Mytilus galloprovincialis MGAL_10B071309 (Transforming growth factor-beta-induced protein)

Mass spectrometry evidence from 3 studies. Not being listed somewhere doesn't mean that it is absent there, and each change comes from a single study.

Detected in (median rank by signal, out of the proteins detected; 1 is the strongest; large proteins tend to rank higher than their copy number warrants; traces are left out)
* hemocytes; #69 of 1100 (1 study)
* oocytes; #870 of 2700 (1 study)
* gill; #1500 of 3600 (1 study)